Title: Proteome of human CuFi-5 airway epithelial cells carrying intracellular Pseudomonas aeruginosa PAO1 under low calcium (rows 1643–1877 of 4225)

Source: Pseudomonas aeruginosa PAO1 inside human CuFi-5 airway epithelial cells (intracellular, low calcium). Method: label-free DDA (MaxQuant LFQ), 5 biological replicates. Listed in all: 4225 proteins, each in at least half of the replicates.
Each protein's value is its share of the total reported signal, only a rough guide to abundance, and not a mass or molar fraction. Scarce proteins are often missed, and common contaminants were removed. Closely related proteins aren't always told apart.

  CDC73 – Parafibromin from Homo sapiens [82 ppm]
  CAPNS1 – Calpain small subunit 1 from Homo sapiens [82 ppm]
  aspP – ADP-ribose pyrophosphatase from Pseudomonas aeruginosa [82 ppm]
  pdxH – Pyridoxine/pyridoxamine 5'-phosphate oxidase from Pseudomonas aeruginosa [82 ppm]
  clpV1 – AAA+ ATPase ClpV1 from Pseudomonas aeruginosa [82 ppm]
  PA1828 – Probable short-chain dehydrogenase from Pseudomonas aeruginosa [82 ppm]
  ftsE – Cell division ATP-binding protein FtsE from Pseudomonas aeruginosa [82 ppm]
  PA0946 – DUF2066 domain-containing protein from Pseudomonas aeruginosa [82 ppm]
  TIMM44 – Mitochondrial import inner membrane translocase subunit TIM44 from Homo sapiens [82 ppm]
  pilC – Type IV pilus assembly protein PilC from Pseudomonas aeruginosa [82 ppm]
  PA0372 – Probable zinc protease from Pseudomonas aeruginosa [82 ppm]
  NUP93 – Nuclear pore complex protein Nup93 from Homo sapiens [82 ppm]
  AAAS – Aladin from Homo sapiens [82 ppm]
  PA1202 – Probable hydrolase from Pseudomonas aeruginosa [82 ppm]
  SMARCA5 – SWI/SNF-related matrix-associated actin-dependent regulator of chromatin subfamily A member 5 from Homo sapiens [82 ppm]
  ACTR1A – Alpha-centractin from Homo sapiens [81 ppm]
  PA3255 – Phosphoserine phosphatase from Pseudomonas aeruginosa [81 ppm]
  AK4 – Adenylate kinase 4, mitochondrial from Homo sapiens [81 ppm]
  PA3925 – Probable acyl-CoA thiolase from Pseudomonas aeruginosa [81 ppm]
  PA3173 – Probable short-chain dehydrogenase from Pseudomonas aeruginosa [81 ppm]
  PRNP – Major prion protein from Homo sapiens [81 ppm]
  gshB – Glutathione synthetase from Pseudomonas aeruginosa [81 ppm]
  NIFK – MKI67 FHA domain-interacting nucleolar phosphoprotein from Homo sapiens [81 ppm]
  rsmG – Ribosomal RNA small subunit methyltransferase G from Pseudomonas aeruginosa [81 ppm]
  NDUFS7 – NADH dehydrogenase [ubiquinone] iron-sulfur protein 7, mitochondrial from Homo sapiens [81 ppm, seen in 4 of 5]
  PA1293 – Strictosidine synthase conserved region domain-containing protein from Pseudomonas aeruginosa [81 ppm]
  ANXA6 – Annexin A6 from Homo sapiens [81 ppm]
  darP – Dual-action ribosomal maturation protein DarP from Pseudomonas aeruginosa [81 ppm]
  KPNA1 – Importin subunit alpha-5 from Homo sapiens [81 ppm]
  PA0399 – Cysteine synthase B from Pseudomonas aeruginosa [81 ppm]
  HADH – Hydroxyacyl-coenzyme A dehydrogenase, mitochondrial from Homo sapiens [81 ppm]
  apeB – Probable M18 family aminopeptidase 2 from Pseudomonas aeruginosa [81 ppm]
  SEC63 – Translocation protein SEC63 homolog from Homo sapiens [81 ppm]
  leuA – 2-isopropylmalate synthase from Pseudomonas aeruginosa [81 ppm]
  SQSTM1 – Sequestosome-1 from Homo sapiens [81 ppm]
  SLC26A2 – Sulfate transporter from Homo sapiens [81 ppm]
  MLEC – Malectin from Homo sapiens [81 ppm]
  WDR43 – WD repeat-containing protein 43 from Homo sapiens [81 ppm]
  RTCB – RNA-splicing ligase RtcB homolog from Homo sapiens [81 ppm]
  ACAD9 – Complex I assembly factor ACAD9, mitochondrial from Homo sapiens [81 ppm]
  PSMC6 – 26S proteasome regulatory subunit 10B from Homo sapiens [80 ppm]
  PDS5A – Sister chromatid cohesion protein PDS5 homolog A from Homo sapiens [80 ppm]
  DDB1 – DNA damage-binding protein 1 from Homo sapiens [80 ppm]
  PA0387 – dITP/XTP pyrophosphatase from Pseudomonas aeruginosa [80 ppm]
  PPP1CB – Serine/threonine-protein phosphatase PP1-beta catalytic subunit from Homo sapiens [80 ppm]
  SERPINE1 – Plasminogen activator inhibitor 1 from Homo sapiens [80 ppm]
  STT3B – Dolichyl-diphosphooligosaccharide--protein glycosyltransferase subunit STT3B from Homo sapiens [80 ppm]
  SRRT – Serrate RNA effector molecule homolog from Homo sapiens [80 ppm]
  ftsY – Signal recognition particle receptor FtsY from Pseudomonas aeruginosa [80 ppm]
  NANS – N-acetylneuraminate-9-phosphate synthase from Homo sapiens [80 ppm]
  GATD3 – Glutamine amidotransferase-like class 1 domain-containing protein 3, mitochondrial from Homo sapiens [80 ppm]
  PA3533 – Glutaredoxin from Pseudomonas aeruginosa [80 ppm]
  CLTB – Clathrin light chain B from Homo sapiens [80 ppm]
  PSMD1 – 26S proteasome non-ATPase regulatory subunit 1 from Homo sapiens [80 ppm]
  PLGRKT – Plasminogen receptor (KT) from Homo sapiens [80 ppm]
  PA1677 – Isochorismatase-like domain-containing protein from Pseudomonas aeruginosa [80 ppm]
  PRDX6 – Peroxiredoxin-6 from Homo sapiens [80 ppm]
  PA0660 – Uncharacterized protein from Pseudomonas aeruginosa [79 ppm]
  engB – Probable GTP-binding protein EngB from Pseudomonas aeruginosa [79 ppm]
  CTBP1 – C-terminal-binding protein 1 from Homo sapiens [79 ppm]
  oprP – Porin P from Pseudomonas aeruginosa [79 ppm]
  speA – Biosynthetic arginine decarboxylase from Pseudomonas aeruginosa [79 ppm]
  NDUFB4 – NADH dehydrogenase [ubiquinone] 1 beta subcomplex subunit 4 from Homo sapiens [79 ppm]
  PSMD4 – 26S proteasome non-ATPase regulatory subunit 4 from Homo sapiens [79 ppm]
  PYCR2 – Pyrroline-5-carboxylate reductase 2 from Homo sapiens [79 ppm]
  hisF1 – Imidazole glycerol phosphate synthase subunit hisF1 from Pseudomonas aeruginosa [79 ppm]
  opgH – Glucans biosynthesis glucosyltransferase H from Pseudomonas aeruginosa [79 ppm]
  PYGB – Glycogen phosphorylase, brain form from Homo sapiens [79 ppm]
  RPL38 – Large ribosomal subunit protein eL38 from Homo sapiens [79 ppm]
  NAT10 – RNA cytidine acetyltransferase from Homo sapiens [79 ppm]
  FAM3C – Protein FAM3C from Homo sapiens [79 ppm]
  RBM8A – RNA-binding protein 8A from Homo sapiens [79 ppm]
  DPYSL3 – Dihydropyrimidinase-related protein 3 from Homo sapiens [79 ppm]
  CTNND1 – Catenin delta-1 from Homo sapiens [79 ppm]
  PABPN1 – Polyadenylate-binding protein 2 from Homo sapiens [79 ppm]
  CCN1 – CCN family member 1 from Homo sapiens [79 ppm]
  LAMB1 – Laminin subunit beta-1 from Homo sapiens [79 ppm]
  minC – Probable septum site-determining protein MinC from Pseudomonas aeruginosa [79 ppm]
  PA2453 – Lipoprotein YgdI/YgdR-like SH3-like domain-containing protein from Pseudomonas aeruginosa [79 ppm]
  hisH2 – Imidazole glycerol phosphate synthase subunit HisH 2 from Pseudomonas aeruginosa [79 ppm]
  prmB – Ribosomal protein uL3 glutamine methyltransferase from Pseudomonas aeruginosa [79 ppm]
  PA3435 – Uncharacterized protein PA3435 from Pseudomonas aeruginosa [79 ppm]
  PTGES2 – Prostaglandin E synthase 2 from Homo sapiens [79 ppm]
  CPSF6 – Cleavage and polyadenylation specificity factor subunit 6 from Homo sapiens [79 ppm]
  fdx – 2Fe-2S ferredoxin from Pseudomonas aeruginosa [79 ppm]
  phhB – Pterin-4-alpha-carbinolamine dehydratase from Pseudomonas aeruginosa [79 ppm]
  dnaE – DNA polymerase III subunit alpha from Pseudomonas aeruginosa [79 ppm]
  KPNA3 – Importin subunit alpha-4 from Homo sapiens [79 ppm]
  anr – Transcriptional activator protein anr from Pseudomonas aeruginosa [79 ppm]
  ctpM – Methyl-accepting chemotaxis protein CtpM from Pseudomonas aeruginosa [78 ppm]
  MAGOHB – Protein mago nashi homolog 2 from Homo sapiens [78 ppm]
  ERG28 – Ergosterol biosynthetic protein 28 homolog from Homo sapiens [78 ppm]
  apaG – Protein ApaG from Pseudomonas aeruginosa [78 ppm]
  STIP1 – Stress-induced-phosphoprotein 1 from Homo sapiens [78 ppm]
  MCM7 – DNA replication licensing factor MCM7 from Homo sapiens [78 ppm]
  ADH5 – Alcohol dehydrogenase class-3 from Homo sapiens [78 ppm]
  CAVIN3 – Caveolae-associated protein 3 from Homo sapiens [78 ppm]
  nrdJa – Vitamin B12-dependent ribonucleotide reductase from Pseudomonas aeruginosa [78 ppm]
  PSMB5 – Proteasome subunit beta type-5 from Homo sapiens [78 ppm]
  SF3B6 – Splicing factor 3B subunit 6 from Homo sapiens [77 ppm]
  metXS – Homoserine O-succinyltransferase from Pseudomonas aeruginosa [77 ppm]
  PNN – Pinin from Homo sapiens [77 ppm]
  codA – Cytosine deaminase from Pseudomonas aeruginosa [77 ppm]
  PA1618 – Putative esterase PA1618 from Pseudomonas aeruginosa [77 ppm]
  PA4026 – Probable acetyltransferase from Pseudomonas aeruginosa [77 ppm]
  aroB – 3-dehydroquinate synthase from Pseudomonas aeruginosa [77 ppm]
  hemA – Glutamyl-tRNA reductase from Pseudomonas aeruginosa [77 ppm]
  gntR – HTH-type transcriptional regulator GntR from Pseudomonas aeruginosa [77 ppm]
  pslD – PslD from Pseudomonas aeruginosa [77 ppm]
  fdnG – Formate dehydrogenase-O, major subunit from Pseudomonas aeruginosa [77 ppm]
  GPI – Glucose-6-phosphate isomerase from Homo sapiens [77 ppm]
  GDI2 – Rab GDP dissociation inhibitor beta from Homo sapiens [77 ppm]
  NDUFA2 – NADH dehydrogenase [ubiquinone] 1 alpha subcomplex subunit 2 from Homo sapiens [77 ppm]
  sspA – Stringent starvation protein A from Pseudomonas aeruginosa [77 ppm]
  trpE – Anthranilate synthase component 1 from Pseudomonas aeruginosa [77 ppm]
  GLS – Glutaminase kidney isoform, mitochondrial from Homo sapiens [77 ppm]
  SLC25A13 – Electrogenic aspartate/glutamate antiporter SLC25A13, mitochondrial from Homo sapiens [77 ppm]
  PA1551 – Probable ferredoxin from Pseudomonas aeruginosa [77 ppm]
  PA3965 – Probable transcriptional regulator from Pseudomonas aeruginosa [77 ppm]
  HIGD2A – HIG1 domain family member 2A, mitochondrial from Homo sapiens [77 ppm, seen in 4 of 5]
  ARF5 – ADP-ribosylation factor 5 from Homo sapiens [76 ppm]
  PA5279 – DUF484 family protein from Pseudomonas aeruginosa [76 ppm]
  TFAM – Transcription factor A, mitochondrial from Homo sapiens [76 ppm]
  GNS – N-acetylglucosamine-6-sulfatase from Homo sapiens [76 ppm]
  LAMTOR1 – Ragulator complex protein LAMTOR1 from Homo sapiens [76 ppm]
  SSB – Lupus La protein from Homo sapiens [76 ppm]
  PSMB1 – Proteasome subunit beta type-1 from Homo sapiens [76 ppm]
  PA2864 – DoxX family protein from Pseudomonas aeruginosa [76 ppm, seen in 4 of 5]
  DDX39A – ATP-dependent RNA helicase DDX39A from Homo sapiens [76 ppm]
  RBM25 – RNA-binding protein 25 from Homo sapiens [76 ppm]
  FXR1 – RNA-binding protein FXR1 from Homo sapiens [76 ppm]
  wbpD – UDP-2-acetamido-3-amino-2,3-dideoxy-D-glucuronate N-acetyltransferase from Pseudomonas aeruginosa [76 ppm]
  senC – SenC from Pseudomonas aeruginosa [76 ppm]
  ATP6V1E1 – V-type proton ATPase subunit E 1 from Homo sapiens [76 ppm]
  rnc – Ribonuclease 3 from Pseudomonas aeruginosa [76 ppm]
  SCARB1 – Scavenger receptor class B member 1 from Homo sapiens [75 ppm]
  PA4636 – Phospholipid/glycerol acyltransferase domain-containing protein from Pseudomonas aeruginosa [75 ppm]
  iscR – IscR from Pseudomonas aeruginosa [75 ppm]
  pvdO – PvdO from Pseudomonas aeruginosa [75 ppm]
  ALCAM – CD166 antigen from Homo sapiens [75 ppm]
  MRPS22 – Small ribosomal subunit protein mS22 from Homo sapiens [75 ppm]
  PA4292 – Phosphate transporter from Pseudomonas aeruginosa [75 ppm]
  SRSF10 – Serine/arginine-rich splicing factor 10 from Homo sapiens [75 ppm]
  LNPEP – Leucyl-cystinyl aminopeptidase from Homo sapiens [75 ppm]
  proC – Pyrroline-5-carboxylate reductase from Pseudomonas aeruginosa [75 ppm]
  RBM27 – RNA-binding protein 27 from Homo sapiens [75 ppm]
  rimO – Ribosomal protein uS12 methylthiotransferase RimO from Pseudomonas aeruginosa [75 ppm]
  NACA – Nascent polypeptide-associated complex subunit alpha, muscle-specific form from Homo sapiens [75 ppm]
  hisI – Phosphoribosyl-AMP cyclohydrolase from Pseudomonas aeruginosa [75 ppm]
  S100A14 – Protein S100-A14 from Homo sapiens [75 ppm]
  PA4616 – Probable c4-dicarboxylate-binding protein from Pseudomonas aeruginosa [74 ppm]
  NOP10 – H/ACA ribonucleoprotein complex subunit 3 from Homo sapiens [74 ppm]
  ACLY – ATP-citrate synthase from Homo sapiens [74 ppm]
  PSMA4 – Proteasome subunit alpha type-4 from Homo sapiens [74 ppm]
  PA3003 – Peptidoglycan-binding protein CsiV from Pseudomonas aeruginosa [74 ppm]
  PA1821 – Probable enoyl-CoA hydratase/isomerase from Pseudomonas aeruginosa [74 ppm]
  ACOT7 – Cytosolic acyl coenzyme A thioester hydrolase from Homo sapiens [74 ppm]
  PA1837 – DUF934 domain-containing protein from Pseudomonas aeruginosa [74 ppm]
  PA4388 – Uncharacterized protein from Pseudomonas aeruginosa [74 ppm]
  trkA – Trk system potassium uptake protein TrkA from Pseudomonas aeruginosa [74 ppm]
  gltB – Glutamate synthase [NADPH] large chain from Pseudomonas aeruginosa [74 ppm]
  tssK1 – Type VI secretion system baseplate component TssK1 from Pseudomonas aeruginosa [74 ppm]
  RAB32 – Ras-related protein Rab-32 from Homo sapiens [74 ppm]
  PA1969 – Peptidase inhibitor I78 family protein from Pseudomonas aeruginosa [74 ppm]
  PA1440 – YecA family protein from Pseudomonas aeruginosa [74 ppm]
  NDUFA12 – NADH dehydrogenase [ubiquinone] 1 alpha subcomplex subunit 12 from Homo sapiens [74 ppm]
  NDUFA9 – NADH dehydrogenase [ubiquinone] 1 alpha subcomplex subunit 9, mitochondrial from Homo sapiens [74 ppm]
  KDSR – 3-ketodihydrosphingosine reductase from Homo sapiens [74 ppm]
  surE – 5'-nucleotidase SurE from Pseudomonas aeruginosa [74 ppm]
  PELP1 – Proline-, glutamic acid- and leucine-rich protein 1 from Homo sapiens [74 ppm]
  nuh – Nonspecific ribonucleoside hydrolase from Pseudomonas aeruginosa [74 ppm]
  PA1041 – Probable outer membrane protein from Pseudomonas aeruginosa [74 ppm]
  pilU – Type IV pilus ATPase PilU from Pseudomonas aeruginosa [74 ppm]
  ARHGDIA – Rho GDP-dissociation inhibitor 1 from Homo sapiens [74 ppm, seen in 4 of 5]
  ITPR3 – Inositol 1,4,5-trisphosphate-gated calcium channel ITPR3 from Homo sapiens [73 ppm]
  mnmA – tRNA-specific 2-thiouridylase MnmA from Pseudomonas aeruginosa [73 ppm]
  NIPBL – Nipped-B-like protein from Homo sapiens [73 ppm]
  PA5472 – Amino acid abc transporter substrate-binding paat family protein from Pseudomonas aeruginosa [73 ppm]
  algU – RNA polymerase sigma-H factor from Pseudomonas aeruginosa [73 ppm]
  EPHA2 – Ephrin type-A receptor 2 from Homo sapiens [73 ppm]
  cbrB – Alginate biosynthesis transcriptional regulatory protein AlgB from Pseudomonas aeruginosa [73 ppm]
  FKBP8 – Peptidyl-prolyl cis-trans isomerase FKBP8 from Homo sapiens [73 ppm]
  BUB3 – Mitotic checkpoint protein BUB3 from Homo sapiens [73 ppm]
  rpoN – RNA polymerase sigma-54 factor from Pseudomonas aeruginosa [73 ppm]
  HINT2 – Adenosine 5'-monophosphoramidase HINT2 from Homo sapiens [73 ppm]
  UQCRH – Cytochrome b-c1 complex subunit 6, mitochondrial from Homo sapiens [73 ppm]
  NDUFA10 – NADH dehydrogenase [ubiquinone] 1 alpha subcomplex subunit 10, mitochondrial from Homo sapiens [73 ppm]
  PA3726 – YaeQ family protein from Pseudomonas aeruginosa [73 ppm]
  PSMD13 – 26S proteasome non-ATPase regulatory subunit 13 from Homo sapiens [73 ppm]
  PAFAH1B1 – Platelet-activating factor acetylhydrolase IB subunit beta from Homo sapiens [72 ppm]
  cycH – Cytochrome c-type biogenesis protein CycH from Pseudomonas aeruginosa [72 ppm]
  TBL3 – Transducin beta-like protein 3 from Homo sapiens [72 ppm]
  TUBB3 – Tubulin beta-3 chain from Homo sapiens [72 ppm]
  NDUFA3 – NADH dehydrogenase [ubiquinone] 1 alpha subcomplex subunit 3 from Homo sapiens [72 ppm]
  PA5080 – Proline iminopeptidase from Pseudomonas aeruginosa [72 ppm]
  FKBP5 – Peptidyl-prolyl cis-trans isomerase FKBP5 from Homo sapiens [72 ppm]
  PAICS – Bifunctional phosphoribosylaminoimidazole carboxylase/phosphoribosylaminoimidazole succinocarboxamide synthetase from Homo sapiens [72 ppm]
  TIMM13 – Mitochondrial import inner membrane translocase subunit Tim13 from Homo sapiens [72 ppm]
  RCN2 – Reticulocalbin-2 from Homo sapiens [72 ppm]
  hisF2 – Putative imidazole glycerol phosphate synthase subunit hisF2 from Pseudomonas aeruginosa [72 ppm]
  cheZ – Protein phosphatase CheZ from Pseudomonas aeruginosa [72 ppm]
  AGTRAP – Type-1 angiotensin II receptor-associated protein from Homo sapiens [72 ppm]
  PSMD7 – 26S proteasome non-ATPase regulatory subunit 7 from Homo sapiens [72 ppm]
  PA2393 – Probable dipeptidase from Pseudomonas aeruginosa [72 ppm]
  PA4348 – Metallo-beta-lactamase domain-containing protein from Pseudomonas aeruginosa [72 ppm]
  SNRPB2 – U2 small nuclear ribonucleoprotein B'' from Homo sapiens [72 ppm]
  pilV – Type 4 fimbrial biogenesis protein PilV from Pseudomonas aeruginosa [72 ppm]
  PA4500 – Dipeptide-binding protein from Pseudomonas aeruginosa [72 ppm]
  GTF2I – General transcription factor II-I from Homo sapiens [72 ppm]
  lpxO2 – Lipopolysaccharide biosynthetic protein LpxO2 from Pseudomonas aeruginosa [72 ppm]
  NFS1 – Cysteine desulfurase from Homo sapiens [71 ppm, seen in 4 of 5]
  aer – Methyl-accepting chemotaxis protein Aer from Pseudomonas aeruginosa [71 ppm]
  MPDU1 – Mannose-P-dolichol utilization defect 1 protein from Homo sapiens [71 ppm]
  CSNK2B – Casein kinase II subunit beta from Homo sapiens [71 ppm]
  SPARC – SPARC from Homo sapiens [71 ppm]
  PAFAH1B2 – Platelet-activating factor acetylhydrolase IB subunit alpha2 from Homo sapiens [71 ppm]
  uup – ATP-binding protein Uup from Pseudomonas aeruginosa [71 ppm]
  CD81 – CD81 antigen from Homo sapiens [71 ppm]
  RRAGA/RRAGB – Ras-related GTP-binding protein A from Homo sapiens [71 ppm, seen in 3 of 5]
  COA3 – Cytochrome c oxidase assembly factor 3 homolog, mitochondrial from Homo sapiens [71 ppm]
  IMPDH1 – Inosine-5'-monophosphate dehydrogenase 1 from Homo sapiens [71 ppm]
  queA – S-adenosylmethionine:tRNA ribosyltransferase-isomerase from Pseudomonas aeruginosa [71 ppm]
  PA3453 – UPF0502 protein PA3453 from Pseudomonas aeruginosa [71 ppm]
  IGF2BP3 – Insulin-like growth factor 2 mRNA-binding protein 3 from Homo sapiens [71 ppm]
  rsfS – Ribosomal silencing factor RsfS from Pseudomonas aeruginosa [71 ppm, seen in 3 of 5]
  xthA – Exodeoxyribonuclease III from Pseudomonas aeruginosa [71 ppm]
  CYP51A1 – Lanosterol 14-alpha demethylase from Homo sapiens [71 ppm]
  TMX3 – Protein disulfide-isomerase TMX3 from Homo sapiens [71 ppm]
  RRP9 – U3 small nucleolar RNA-interacting protein 2 from Homo sapiens [71 ppm]
  ddlB – D-alanine--D-alanine ligase B from Pseudomonas aeruginosa [71 ppm]
  nuoH – NADH-quinone oxidoreductase subunit H from Pseudomonas aeruginosa [71 ppm]
  RECQL – ATP-dependent DNA helicase Q1 from Homo sapiens [71 ppm]
  PA0318 – Fumarylacetoacetase-like C-terminal domain-containing protein from Pseudomonas aeruginosa [71 ppm]
  NDUFB3 – NADH dehydrogenase [ubiquinone] 1 beta subcomplex subunit 3 from Homo sapiens [71 ppm, seen in 4 of 5]
  PA3613 – Xylulose 5-phosphate/Fructose 6-phosphate phosphoketolase N-terminal domain-containing protein from Pseudomonas aeruginosa [71 ppm]